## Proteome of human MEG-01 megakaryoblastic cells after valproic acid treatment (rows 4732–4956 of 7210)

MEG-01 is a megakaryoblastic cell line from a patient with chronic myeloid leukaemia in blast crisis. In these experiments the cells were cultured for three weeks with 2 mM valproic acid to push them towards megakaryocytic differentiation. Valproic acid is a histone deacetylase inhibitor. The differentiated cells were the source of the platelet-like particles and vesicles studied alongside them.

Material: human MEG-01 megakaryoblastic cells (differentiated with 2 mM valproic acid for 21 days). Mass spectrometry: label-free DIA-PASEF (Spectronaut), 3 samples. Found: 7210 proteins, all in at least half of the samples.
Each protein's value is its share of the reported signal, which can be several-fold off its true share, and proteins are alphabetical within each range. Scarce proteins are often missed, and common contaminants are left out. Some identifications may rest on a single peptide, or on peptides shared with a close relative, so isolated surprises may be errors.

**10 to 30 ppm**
Symbol,Protein
ACACA,Acetyl-CoA carboxylase 1
ACACB,Acetyl-CoA carboxylase 2
AGAP1,"Arf-GAP with GTPase, ANK repeat and PH domain-containing protein 1"
AGO2,Protein argonaute-2
AGPAT1,1-acyl-sn-glycerol-3-phosphate acyltransferase alpha
AHCYL2,Adenosylhomocysteinase 3
AMFR,E3 ubiquitin-protein ligase AMFR
ANKRD17,Ankyrin repeat domain-containing protein 17
ASCC2,Activating signal cointegrator 1 complex subunit 2
AURKB,Aurora kinase B
B4GALT3,"Beta-1,4-galactosyltransferase 3"
BACC1,BPTF-associated chromatin complex component 1
BAG1,BAG family molecular chaperone regulator 1
BAG5,BAG family molecular chaperone regulator 5
BCHE,Cholinesterase
BLOC1S1,Biogenesis of lysosome-related organelles complex 1 subunit 1
BRAT1,Integrator complex assembly factor BRAT1
C1GALT1C1,C1GALT1-specific chaperone 1
CC2D1B,Coiled-coil and C2 domain-containing protein 1B
CCDC91,Coiled-coil domain-containing protein 91
CCNT1,Cyclin-T1
CD151,CD151 antigen
CD40,Tumor necrosis factor receptor superfamily member 5
CD96,T-cell surface protein tactile
CDC42EP2,Cdc42 effector protein 2
CERS5,Ceramide synthase 5
CGN,Cingulin
CHD2,Chromodomain-helicase-DNA-binding protein 2
CINP,Cyclin-dependent kinase 2-interacting protein
CLEC2B,C-type lectin domain family 2 member B
CLK3,Dual specificity protein kinase CLK3
COG3,Conserved oligomeric Golgi complex subunit 3
COMMD1,COMM domain-containing protein 1
COMMD8,COMM domain-containing protein 8
COQ4,"Ubiquinone biosynthesis protein COQ4 homolog, mitochondrial"
CRABP1,Cellular retinoic acid-binding protein 1
CREG1,Protein CREG1
CTU2,Cytoplasmic tRNA 2-thiolation protein 2
DEGS1,Sphingolipid delta(4)-desaturase DES1
DGKE,Diacylglycerol kinase epsilon
DGKZ,Diacylglycerol kinase zeta
DHFR,Dihydrofolate reductase
DIAPH2,Protein diaphanous homolog 2
DICER1,Endoribonuclease Dicer
DNAJB2,DnaJ homolog subfamily B member 2
DOP1B,Protein DOP1B
DTX3L,E3 ubiquitin-protein ligase DTX3L
EIF2AK4,eIF-2-alpha kinase GCN2
ELF1,ETS-related transcription factor Elf-1
ELP5,Elongator complex protein 5
FAM234A,Protein FAM234A
FAM241A,Uncharacterized protein FAM241A
FBXO45,F-box/SPRY domain-containing protein 1
FCHO2,F-BAR domain only protein 2
FLAD1,FAD synthase
FNBP4,Formin-binding protein 4
GALNT7,N-acetylgalactosaminyltransferase 7
GAN,Gigaxonin
GBP7,Guanylate-binding protein 7
GCC1,GRIP and coiled-coil domain-containing protein 1
GIMAP4,GTPase IMAP family member 4
GIMAP5,GTPase IMAP family member 5
GLCE,D-glucuronyl C5-epimerase
GPATCH11,G patch domain-containing protein 11
GSTT2/GSTT2B,Glutathione S-transferase theta-2
GTF2H4,General transcription factor IIH subunit 4
GTPBP3,"5-taurinomethyluridine-[tRNA] synthase subunit GTPB3, mitochondrial"
GUSB,Beta-glucuronidase
HEATR5B,HEAT repeat-containing protein 5B
HSP90AA2P,Heat shock protein HSP 90-alpha A2
HYPK,Huntingtin-interacting protein K
IFIT2,Interferon-induced protein with tetratricopeptide repeats 2
IFRD2,Interferon-related developmental regulator 2
IKBKG,NF-kappa-B essential modulator
INF2,Inverted formin-2
INPP5B,"Type II inositol 1,4,5-trisphosphate 5-phosphatase"
INTS3,Integrator complex subunit 3
INTS4,Integrator complex subunit 4
IPO8,Importin-8
ITGA6,Integrin alpha-6
JUND,Transcription factor JunD
KAT7,Histone acetyltransferase KAT7
KATNB1,Katanin p80 WD40 repeat-containing subunit B1
KIF3A,Kinesin-like protein KIF3A
LAMTOR5,Ragulator complex protein LAMTOR5
LANCL2,LanC-like protein 2
LARP4,La-related protein 4
LENG8,Leukocyte receptor cluster member 8
LGMN,Legumain
LRRC32,Transforming growth factor beta activator LRRC32
LRRC8C,Volume-regulated anion channel subunit LRRC8C
MAFG,Transcription factor MafG
MED17,Mediator of RNA polymerase II transcription subunit 17
MED27,Mediator of RNA polymerase II transcription subunit 27
MINDY3,Ubiquitin carboxyl-terminal hydrolase MINDY-3
MINK1,Misshapen-like kinase 1
MLYCD,"Malonyl-CoA decarboxylase, mitochondrial"
MORF4L1,Mortality factor 4-like protein 1
MSRB3,Methionine-R-sulfoxide reductase B3
MTMR8,"Phosphatidylinositol-3,5-bisphosphate 3-phosphatase MTMR8"
MTO1,"5-taurinomethyluridine-[tRNA] synthase subunit MTO1, mitochondrial"
NAIP,Baculoviral IAP repeat-containing protein 1
NAP1L5,Nucleosome assembly protein 1-like 5
NAT1,Arylamine N-acetyltransferase 1
NCOA3,Nuclear receptor coactivator 3
NDUFAF1,"Complex I intermediate-associated protein 30, mitochondrial"
NEGR1,Neuronal growth regulator 1
NEK7,Serine/threonine-protein kinase Nek7
NEMF,Ribosome quality control complex subunit NEMF
NGFR,Tumor necrosis factor receptor superfamily member 16
NKAPD1,Uncharacterized protein NKAPD1
NKTR,NK-tumor recognition protein
NOP9,Nucleolar protein 9
NR2C2AP,Nuclear receptor 2C2-associated protein
NRF1,Nuclear respiratory factor 1
NSUN7,Putative methyltransferase NSUN7
NUDT9,"ADP-ribose pyrophosphatase, mitochondrial"
OMA1,"Metalloendopeptidase OMA1, mitochondrial"
ORC5,Origin recognition complex subunit 5
OXR1,Oxidation resistance protein 1
PAG1,Phosphoprotein associated with glycosphingolipid-enriched microdomains 1
PBK,Lymphokine-activated killer T-cell-originated protein kinase
PBRM1,Protein polybromo-1
PCBD1,Pterin-4-alpha-carbinolamine dehydratase
PDE3A,"cGMP-inhibited 3',5'-cyclic phosphodiesterase 3A"
PDPK1,3-phosphoinositide-dependent protein kinase 1
PER3,Period circadian protein homolog 3
PEX3,Peroxisomal biogenesis factor 3
PHACTR2,Phosphatase and actin regulator 2
PIAS2,E3 SUMO-protein ligase PIAS2
PITPNM1,Membrane-associated phosphatidylinositol transfer protein 1
PLAU,Urokinase-type plasminogen activator
PODXL,Podocalyxin
POLR1H,DNA-directed RNA polymerase I subunit RPA12
POLR3C,DNA-directed RNA polymerase III subunit RPC3
POM121,Nuclear envelope pore membrane protein POM 121
POM121C,Nuclear envelope pore membrane protein POM 121C
PPM1B,Protein phosphatase 1B
PPP2R2D,Serine/threonine-protein phosphatase 2A 55 kDa regulatory subunit B delta isoform
PRKCI,Protein kinase C iota type
PRRC2B,Protein PRRC2B
PTDSS2,Phosphatidylserine synthase 2
PTK2B,Protein-tyrosine kinase 2-beta
PTK7,Inactive tyrosine-protein kinase 7
PTPN9,Tyrosine-protein phosphatase non-receptor type 9
RAB22A,Ras-related protein Rab-22A
RANBP10,Ran-binding protein 10
RAPGEF6,Rap guanine nucleotide exchange factor 6
RASA3,Ras GTPase-activating protein 3
RBBP5,Retinoblastoma-binding protein 5
RBFA,"Putative ribosome-binding factor A, mitochondrial"
RBM38,RNA-binding protein 38
RBM6,RNA-binding protein 6
RBPJ,Recombining binding protein suppressor of hairless
RCCD1,RCC1 domain-containing protein 1
RETSAT,"All-trans-retinol 13,14-reductase"
RINT1,RAD50-interacting protein 1
RNF123,E3 ubiquitin-protein ligase RNF123
RNF170,E3 ubiquitin-protein ligase RNF170
RNF220,E3 ubiquitin-protein ligase RNF220
RPP25,Ribonuclease P protein subunit p25
RRM2,Ribonucleoside-diphosphate reductase subunit M2
RRM2B,Ribonucleoside-diphosphate reductase subunit M2 B
RTN4IP1,"NAD(P)H oxidoreductase RTN4IP1, mitochondrial"
RYBP,RING1 and YY1-binding protein
SAMD14,Sterile alpha motif domain-containing protein 14
SAP130,Histone deacetylase complex subunit SAP130
SCAMP4,Secretory carrier-associated membrane protein 4
SELENOH,Selenoprotein H
SEPTIN3,Neuronal-specific septin-3
SF3B5,Splicing factor 3B subunit 5
SH3RF1,E3 ubiquitin-protein ligase SH3RF1
SIKE1,Suppressor of IKBKE 1
SLC12A5,Solute carrier family 12 member 5
SLC39A11,Zinc transporter ZIP11
SLC4A10,Sodium-driven chloride bicarbonate exchanger
SLCO4C1,Solute carrier organic anion transporter family member 4C1
SMG8,Nonsense-mediated mRNA decay factor SMG8
SNIP1,Smad nuclear-interacting protein 1
SNX4,Sorting nexin-4
SPEN,Msx2-interacting protein
SRCAP,Helicase SRCAP
ST3GAL4,"CMP-N-acetylneuraminate-beta-galactosamide-alpha-2,3-sialyltransferase 4"
SUFU,Suppressor of fused homolog
TAF2,Transcription initiation factor TFIID subunit 2
TAF6,Transcription initiation factor TFIID subunit 6
TAL1,T-cell acute lymphocytic leukemia protein 1
TARS3,"Threonine--tRNA ligase 2, cytoplasmic"
TBC1D10C,Carabin
TBC1D22A,TBC1 domain family member 22A
TEC,Tyrosine-protein kinase Tec
TENT4B,Terminal nucleotidyltransferase 4B
TIMP1,Metalloproteinase inhibitor 1
TMED1,Transmembrane emp24 domain-containing protein 1
TMEM102,Transmembrane protein 102
TMEM106B,Transmembrane protein 106B
TMEM175,Endosomal/lysosomal proton channel TMEM175
TRIM26,Tripartite motif-containing protein 26
TRIM4,E3 ubiquitin-protein ligase TRIM4
TSEN15,tRNA-splicing endonuclease subunit Sen15
TSPYL1,Testis-specific Y-encoded-like protein 1
TTC38,Tetratricopeptide repeat protein 38
TTC5,Tetratricopeptide repeat protein 5
TUBGCP6,Gamma-tubulin complex component 6
TXNL4B,Thioredoxin-like protein 4B
UBAP1,Ubiquitin-associated protein 1
UBQLN2,Ubiquilin-2
UBR2,E3 ubiquitin-protein ligase UBR2
UBR3,E3 ubiquitin-protein ligase UBR3
UBR5,E3 ubiquitin-protein ligase UBR5
UPF3B,Regulator of nonsense transcripts 3B
USP47,Ubiquitin carboxyl-terminal hydrolase 47
VAV2,Guanine nucleotide exchange factor VAV2
VKORC1L1,Vitamin K epoxide reductase complex subunit 1-like protein 1
VMA22,Vacuolar ATPase assembly protein VMA22
VPS13B,Intermembrane lipid transfer protein VPS13B
VPS37A,Vacuolar protein sorting-associated protein 37A
WDR47,WD repeat-containing protein 47
WRN,Bifunctional 3'-5' exonuclease/ATP-dependent helicase WRN
YIPF3,Protein YIPF3
ZC2HC1A,Zinc finger C2HC domain-containing protein 1A
ZCCHC10,Zinc finger CCHC domain-containing protein 10
ZFAND1,AN1-type zinc finger protein 1
ZNF282,Zinc finger protein 282
ZNF579,Zinc finger protein 579